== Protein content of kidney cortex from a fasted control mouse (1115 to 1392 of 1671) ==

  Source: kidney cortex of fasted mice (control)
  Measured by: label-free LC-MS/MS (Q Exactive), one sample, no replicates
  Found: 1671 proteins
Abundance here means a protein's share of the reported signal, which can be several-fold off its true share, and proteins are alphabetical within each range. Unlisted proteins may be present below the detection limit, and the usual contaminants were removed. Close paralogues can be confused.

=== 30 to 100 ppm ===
gene,accession,description
Banf1,O54962,Barrier-to-autointegration factor
Capns1,O88456,Calpain small subunit 1
Copb2,O55029,Coatomer subunit beta'
Cops4,O88544,COP9 signalosome complex subunit 4
Cyp27a1,Q9DBG1,"Sterol 26-hydroxylase, mitochondrial"
Eif2s1,Q6ZWX6,Eukaryotic translation initiation factor 2 subunit 1
Eif2s2,Q99L45,Eukaryotic translation initiation factor 2 subunit 2
Fdxr,Q61578,"NADPH:adrenodoxin oxidoreductase, mitochondrial"
Glrx/Mier1,Q9QUH0,Glutaredoxin-1
Hacd3,Q8K2C9,Very-long-chain (3R)-3-hydroxyacyl-CoA dehydratase 3
Hnrnpa0,Q9CX86,Heterogeneous nuclear ribonucleoprotein A0
Itga1,Q3V3R4,Integrin alpha-1
Lman2,Q9DBH5,Vesicular integral-membrane protein VIP36
Micos10,Q7TNS2,MICOS complex subunit Mic10
Mtap,Q9CQ65,S-methyl-5'-thioadenosine phosphorylase
Phpt1,Q9DAK9,14 kDa phosphohistidine phosphatase
Pitrm1,Q8K411,"Presequence protease, mitochondrial"
Psmb7,P70195,Proteasome subunit beta type-7
Psme2,P97372,Proteasome activator complex subunit 2
Rpl10a,P53026,Large ribosomal subunit protein uL1
Rps27,Q6ZWU9,Small ribosomal subunit protein eS27
Scamp2,Q9ERN0,Secretory carrier-associated membrane protein 2
Serhl,Q9EPB5,Serine hydrolase-like protein
Sgta,Q8BJU0,Small glutamine-rich tetratricopeptide repeat-containing protein alpha
Sorbs1,Q62417,Sorbin and SH3 domain-containing protein 1

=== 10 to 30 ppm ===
gene name,accession,protein
Aars1,Q8BGQ7,"Alanine--tRNA ligase, cytoplasmic"
Abce1,P61222,ATP-binding cassette sub-family E member 1
Abracl,Q4KML4,Costars family protein ABRACL
Ace,P09470,Angiotensin-converting enzyme
Acp1,Q9D358,Low molecular weight phosphotyrosine protein phosphatase
Adi1,Q99JT9,Acireductone dioxygenase
Afg3l2/Nuak2/Afg3l1,Q8JZQ2,Mitochondrial inner membrane m-AAA protease component AFG3L2
Aif1l,Q9EQX4,Allograft inflammatory factor 1-like
Aldh1a7,O35945,"Aldehyde dehydrogenase, cytosolic 1"
Alyref2,Q9JJW6,Aly/REF export factor 2
Anks4b,Q8K3X6,Ankyrin repeat and SAM domain-containing protein 4B
Anp32e,P97822,Acidic leucine-rich nuclear phosphoprotein 32 family member E
Ap1m1,P35585,AP-1 complex subunit mu-1
Apoe,P08226,Apolipoprotein E
Aprt,P08030,Adenine phosphoribosyltransferase
Arf1,P84078,ADP-ribosylation factor 1
Arl1,P61211,ADP-ribosylation factor-like protein 1
Arl6ip1,Q9JKW0,ADP-ribosylation factor-like protein 6-interacting protein 1
Armc1,Q9D7A8,Armadillo repeat-containing protein 1
Asah1,Q9WV54,Acid ceramidase
Asph,Q8BSY0,Aspartyl/asparaginyl beta-hydroxylase
Atic,Q9CWJ9,Bifunctional purine biosynthesis protein ATIC
Atp2b1/Atp2b2,G5E829,Plasma membrane calcium-transporting ATPase 1
Bcam,Q9R069,Basal cell adhesion molecule
Bcl2l13,P59017,Bcl-2-like protein 13
Bid,P70444,BH3-interacting domain death agonist
Blvrb,Q923D2,Flavin reductase (NADPH)
Capg,P24452,Macrophage-capping protein
Cbx3,P23198,Chromobox protein homolog 3
Ccdc90b,Q8C3X2,"Coiled-coil domain-containing protein 90B, mitochondrial"
Ccs,Q9WU84,Copper chaperone for superoxide dismutase
Cdhr5/Cdan1,Q8VHF2,Cadherin-related family member 5
Cers2,Q924Z4,Ceramide synthase 2
Ces1c,P23953,Carboxylesterase 1C
Cfl2,P45591,Cofilin-2
Chchd6,Q91VN4,MICOS complex subunit Mic25
Clint1,Q99KN9,Clathrin interactor 1
Clptm1,Q8VBZ3,Putative lipid scramblase CLPTM1
Clpx,Q9JHS4,"ATP-dependent clpX-like chaperone, mitochondrial"
Cnn2,Q08093,Calponin-2
Col4a2,P08122,Collagen alpha-2(IV) chain
Copa,Q8CIE6,Coatomer subunit alpha
Cops2,P61202,COP9 signalosome complex subunit 2
Cops7a,Q9CZ04,COP9 signalosome complex subunit 7a
Coq3,Q8BMS4,"Ubiquinone biosynthesis O-methyltransferase, mitochondrial"
Coq6,Q8R1S0,"Ubiquinone biosynthesis monooxygenase COQ6, mitochondrial"
Cox15,Q8BJ03,Heme A synthase COX15
Crk,Q64010,Adapter molecule crk
Cse1l,Q9ERK4,Exportin-2
Cyp4a12a,Q91WL5,Cytochrome P450 4A12A
Dap3,Q9ER88,Small ribosomal subunit protein mS29
Dazap1,Q9JII5,DAZ-associated protein 1
Dctn1,O08788,Dynactin subunit 1
Dlg1,Q811D0,Disks large homolog 1
Dnajc11,Q5U458,DnaJ homolog subfamily C member 11
Dnm1l,Q8K1M6,Dynamin-1-like protein
Dnm2/Dnm1/Dnm3,P39054,Dynamin-2
Dpy30,Q99LT0,Protein dpy-30 homolog
Dpys,Q9EQF5,Dihydropyrimidinase
Dusp3,Q9D7X3,Dual specificity protein phosphatase 3
Dynlt3,P56387,Dynein light chain Tctex-type 3
Echdc1,Q9D9V3,Ethylmalonyl-CoA decarboxylase
Eea1,Q8BL66,Early endosome antigen 1
Ehd2,Q8BH64,EH domain-containing protein 2
Eif2a,Q8BJW6,Eukaryotic translation initiation factor 2A
Eif3b,Q8JZQ9,Eukaryotic translation initiation factor 3 subunit B
Eif3c,Q8R1B4,Eukaryotic translation initiation factor 3 subunit C
Eif3g,Q9Z1D1,Eukaryotic translation initiation factor 3 subunit G
Eif3h,Q91WK2,Eukaryotic translation initiation factor 3 subunit H
Eif3l,Q8QZY1,Eukaryotic translation initiation factor 3 subunit L
Eif4a2,P10630,Eukaryotic initiation factor 4A-II
Eif4b,Q8BGD9,Eukaryotic translation initiation factor 4B
Eif4e,P63073,Eukaryotic translation initiation factor 4E
Eif5,P59325,Eukaryotic translation initiation factor 5
Eif6,O55135,Eukaryotic translation initiation factor 6
Elavl1,P70372,ELAV-like protein 1
Elob,P62869,Elongin-B
Endog,O08600,"Endonuclease G, mitochondrial"
Enpp3,Q6DYE8,Ectonucleotide pyrophosphatase/phosphodiesterase family member 3
Epb41l1,Q9Z2H5,Band 4.1-like protein 1
Etf1,Q8BWY3,Eukaryotic peptide chain release factor subunit 1
Ewsr1,Q61545,RNA-binding protein EWS
Faah,O08914,Fatty-acid amide hydrolase 1
FAM120A,Q6A0A9,Constitutive coactivator of PPAR-gamma-like protein 1
Farsa,Q8C0C7,Phenylalanine--tRNA ligase alpha subunit
Fdx1,P46656,"Adrenodoxin, mitochondrial"
Fgb,Q8K0E8,Fibrinogen beta chain
Fgg,Q8VCM7,Fibrinogen gamma chain
Fhit,O89106,Bis(5'-adenosyl)-triphosphatase
Fmo4/Ptprs,Q8VHG0,Dimethylaniline monooxygenase [N-oxide-forming] 4
G3bp1,P97855,Ras GTPase-activating protein-binding protein 1
G6pdx/G6pd2,Q00612,Glucose-6-phosphate 1-dehydrogenase X
Galk2,Q68FH4,N-acetylgalactosamine kinase
Galns,Q571E4,N-acetylgalactosamine-6-sulfatase
Gars1,Q9CZD3,Glycine--tRNA ligase
Ggact,Q923B0,Gamma-glutamylaminecyclotransferase
Ggct,Q9D7X8,Gamma-glutamylcyclotransferase
Glg1,Q61543,Golgi apparatus protein 1
Gmpr,Q9DCZ1,GMP reductase 1
Gna13,P27601,Guanine nucleotide-binding protein subunit alpha-13
Gns,Q8BFR4,N-acetylglucosamine-6-sulfatase
Gpm6a,P35802,Neuronal membrane glycoprotein M6-a
Gspt1,Q8R050,Eukaryotic peptide chain release factor GTP-binding subunit ERF3A
Gsto1,O09131,Glutathione S-transferase omega-1
Hexb,P20060,Beta-hexosaminidase subunit beta
Hmgcs1,Q8JZK9,"Hydroxymethylglutaryl-CoA synthase, cytoplasmic"
Hnrnpdl,Q9Z130,Heterogeneous nuclear ribonucleoprotein D-like
Hnrnph1,O35737,Heterogeneous nuclear ribonucleoprotein H
Hsd11b1,P50172,11-beta-hydroxysteroid dehydrogenase 1
Hsd3b3/Hsd3b6/Hsd3b2,P26150,3 beta-hydroxysteroid dehydrogenase/Delta 5-->4-isomerase type 3
Hspa1b,P17879,Heat shock 70 kDa protein 1B
Igf2r,Q07113,Cation-independent mannose-6-phosphate receptor
Igfbp7,Q61581,Insulin-like growth factor-binding protein 7
Impa1,O55023,Inositol monophosphatase 1
Irgm1,Q60766,Immunity-related GTPase family M protein 1
Iscu,Q9D7P6,Iron-sulfur cluster assembly enzyme ISCU
Kars1/Dcaf12l2,Q99MN1,Lysine--tRNA ligase
Krt7,Q9DCV7,"Keratin, type II cytoskeletal 7"
Lama5,Q61001,Laminin subunit alpha-5
Lcp1,Q61233,Plastin-2
Lin7c/Lin7b,O88952,Protein lin-7 homolog C
Lpcat3,Q91V01,Lysophospholipid acyltransferase 5
M6pr,P24668,Cation-dependent mannose-6-phosphate receptor
Macrod1,Q922B1,ADP-ribose glycohydrolase MACROD1
Manf,Q9CXI5,Mesencephalic astrocyte-derived neurotrophic factor
Mapre1,Q61166,Microtubule-associated protein RP/EB family member 1
Mapre2,Q8R001,Microtubule-associated protein RP/EB family member 2
Marcks,P26645,Myristoylated alanine-rich C-kinase substrate
Mcfd2,Q8K5B2,Multiple coagulation factor deficiency protein 2 homolog
Mindy1,Q76LS9,Ubiquitin carboxyl-terminal hydrolase MINDY-1
Mpi,Q924M7,Mannose-6-phosphate isomerase
Mrrf,Q9D6S7,"Ribosome-recycling factor, mitochondrial"
Msi2,Q920Q6,RNA-binding protein Musashi homolog 2
Mthfs,Q9D110,5-formyltetrahydrofolate cyclo-ligase
Mycbp,Q9EQS3,c-Myc-binding protein
Myl9,Q9CQ19,Myosin regulatory light polypeptide 9
Myo18a,Q9JMH9,Unconventional myosin-XVIIIa
Myo7b/Wscd2,Q99MZ6,Unconventional myosin-VIIb
Nap1l4,Q78ZA7,Nucleosome assembly protein 1-like 4
Naprt,Q8CC86,Nicotinate phosphoribosyltransferase
Neu1,O35657,Sialidase-1
Nfu1,Q9QZ23,"NFU1 iron-sulfur cluster scaffold homolog, mitochondrial"
Nomo1,Q6GQT9,BOS complex subunit NOMO1
Nqo2,Q9JI75,Ribosyldihydronicotinamide dehydrogenase [quinone]
Nt5c2,Q3V1L4,Cytosolic purine 5'-nucleotidase
Ola1,Q9CZ30,Obg-like ATPase 1
Oxsm,Q9D404,"3-oxoacyl-[acyl-carrier-protein] synthase, mitochondrial"
P01843,P01843,Ig lambda-1 chain C region
Pafah1b2,Q61206,Platelet-activating factor acetylhydrolase IB subunit alpha2
Pawr,Q925B0,PRKC apoptosis WT1 regulator protein
Pbld2,Q9CXN7,Phenazine biosynthesis-like domain-containing protein 2
Pcbd2,Q9CZL5,Pterin-4-alpha-carbinolamine dehydratase 2
Pcyox1,Q9CQF9,Prenylcysteine oxidase 1
Pcyt1a,P49586,Choline-phosphate cytidylyltransferase A
Pdcd6,P12815,Programmed cell death protein 6
Pdk3,Q922H2,"[Pyruvate dehydrogenase (acetyl-transferring)] kinase isozyme 3, mitochondrial"
Pdk4,O70571,"[Pyruvate dehydrogenase (acetyl-transferring)] kinase isozyme 4, mitochondrial"
Pea15,Q62048,Astrocytic phosphoprotein PEA-15
Pgm2,Q7TSV4,Phosphopentomutase
Pgm3,Q9CYR6,Phosphoacetylglucosamine mutase
Pgpep1,Q9ESW8,Pyroglutamyl-peptidase 1
Pip4k2c,Q91XU3,Phosphatidylinositol 5-phosphate 4-kinase type-2 gamma
Pklr,P53657,Pyruvate kinase PKLR
Plec/Ankar,Q9QXS1,Plectin
Plin3,Q9DBG5,Perilipin-3
Plxnb2,B2RXS4,Plexin-B2
Pmpcb,Q9CXT8,Mitochondrial-processing peptidase subunit beta
Pnpo,Q91XF0,Pyridoxine-5'-phosphate oxidase
Ppp1cb,P62141,Serine/threonine-protein phosphatase PP1-beta catalytic subunit
Ppp1r7,Q3UM45,Protein phosphatase 1 regulatory subunit 7
Prpsap1,Q9D0M1,Phosphoribosyl pyrophosphate synthase-associated protein 1
Psmc4,P54775,26S proteasome regulatory subunit 6B
Psmd11,Q8BG32,26S proteasome non-ATPase regulatory subunit 11
Psmd12,Q9D8W5,26S proteasome non-ATPase regulatory subunit 12
Psmd14,O35593,26S proteasome non-ATPase regulatory subunit 14
Psmd6,Q99JI4,26S proteasome non-ATPase regulatory subunit 6
Pxmp2,P42925,Peroxisomal membrane protein 2
Pycr3,Q9DCC4,Pyrroline-5-carboxylate reductase 3
Rab11fip3,Q8CHD8,Rab11 family-interacting protein 3
Rab21,P35282,Ras-related protein Rab-21
Rab8a,P55258,Ras-related protein Rab-8A
Rala,P63321,Ras-related protein Ral-A
Ralb,Q9JIW9,Ras-related protein Ral-B
Ranbp1,P34022,Ran-specific GTPase-activating protein
Rap1a,P62835,Ras-related protein Rap-1A
Rars1,Q9D0I9,"Arginine--tRNA ligase, cytoplasmic"
Rbm14,Q8C2Q3,RNA-binding protein 14
Reep6,Q9JM62,Receptor expression-enhancing protein 6
Rer1,Q9CQU3,Protein RER1
Retn,Q99P87,Resistin
Rhot1,Q8BG51,Mitochondrial Rho GTPase 1
Rhot2,Q8JZN7,Mitochondrial Rho GTPase 2
Rmdn3,Q3UJU9,Regulator of microtubule dynamics protein 3
Rpl10/Rpl10l,Q6ZWV3,Large ribosomal subunit protein uL16
Rpl13/Tmem218,P47963,Large ribosomal subunit protein eL13
Rps13,P62301,Small ribosomal subunit protein uS15
Rps5,P97461,Small ribosomal subunit protein uS7
Sacm1l,Q9EP69,Phosphatidylinositol-3-phosphatase SAC1
Scly,Q9JLI6,Selenocysteine lyase
Sec23a,Q01405,Protein transport protein Sec23A
Sec61a1/Sec61a2,P61620,Protein transport protein Sec61 subunit alpha isoform 1
Sec61b,Q9CQS8,Protein transport protein Sec61 subunit beta
Septin11/Cecr2/Septin10/…,Q8C1B7,Septin-11
Serpinb1a/Serpinb1c,Q9D154,Leukocyte elastase inhibitor A
Serpinh1,P19324,Serpin H1
Sfxn3,Q91V61,Sideroflexin-3
Sh3bgrl,Q9JJU8,Adapter Sh3bgrl
Slc16a1,P53986,Monocarboxylate transporter 1
Slc1a1,P51906,Excitatory amino acid transporter 3
Slc25a20,Q9Z2Z6,Mitochondrial carnitine/acylcarnitine carrier protein
Slc25a22/Slc25a18,Q9D6M3,Mitochondrial glutamate carrier 1
Slc43a2,Q8CGA3,Large neutral amino acids transporter small subunit 4
Slco1a1,Q9QXZ6,Solute carrier organic anion transporter family member 1A1
Snrpd2,P62317,Small nuclear ribonucleoprotein Sm D2
Snx9,Q91VH2,Sorting nexin-9
Sod3,O09164,Extracellular superoxide dismutase [Cu-Zn]
Sorbs2,Q3UTJ2,Sorbin and SH3 domain-containing protein 2
Srsf3,P84104,Serine/arginine-rich splicing factor 3
Srsf7,Q8BL97,Serine/arginine-rich splicing factor 7
Stt3a,P46978,Dolichyl-diphosphooligosaccharide--protein glycosyltransferase subunit STT3A
Sub1/Kalrn,P11031,Activated RNA polymerase II transcriptional coactivator p15
Sumo3,Q9Z172,Small ubiquitin-related modifier 3
Surf4,Q64310,Surfeit locus protein 4
Syncrip,Q7TMK9,Heterogeneous nuclear ribonucleoprotein Q
Szt2,A2A9C3,KICSTOR complex protein SZT2
Taco1,Q8K0Z7,Translational activator of cytochrome c oxidase 1
Tbc1d8b/Pik3ca,A3KGB4,TBC1 domain family member 8B
Tbca,P48428,Tubulin-specific chaperone A
Timm44,O35857,Mitochondrial import inner membrane translocase subunit TIM44
Timm50,Q9D880,Mitochondrial import inner membrane translocase subunit TIM50
Tm9sf2,P58021,Transmembrane 9 superfamily member 2
Tm9sf3,Q9ET30,Transmembrane 9 superfamily member 3
Tnfaip8,Q921Z5,Tumor necrosis factor alpha-induced protein 8
Tns2/Tns3,Q8CGB6,Tensin-2
Tpm1,P58771,Tropomyosin alpha-1 chain
Tpm2,P58774,Tropomyosin beta chain
Tspan8,Q8R3G9,Tetraspanin-8
Tuba1a/Tuba3a,P68369,Tubulin alpha-1A chain
Tubb2b,Q9CWF2,Tubulin beta-2B chain
Twf1,Q91YR1,Twinfilin-1
Txndc5,Q91W90,Thioredoxin domain-containing protein 5
U2af2,P26369,Splicing factor U2AF 65 kDa subunit
Ube2d3/Ube2d1,P61079,Ubiquitin-conjugating enzyme E2 D3
Ube2k,P61087,Ubiquitin-conjugating enzyme E2 K
Ubqln1/Ubqln4/Ubqln2,Q8R317,Ubiquilin-1
Uchl5,Q9WUP7,Ubiquitin carboxyl-terminal hydrolase isozyme L5
Uggt1,Q6P5E4,UDP-glucose:glycoprotein glucosyltransferase 1
Uroc1,Q8VC12,Urocanate hydratase
Urod,P70697,Uroporphyrinogen decarboxylase
Ush1c,Q9ES64,Harmonin
Vwa5a,Q99KC8,von Willebrand factor A domain-containing protein 5A
Wars1,P32921,"Tryptophan--tRNA ligase, cytoplasmic"
Xpo1,Q6P5F9,Exportin-1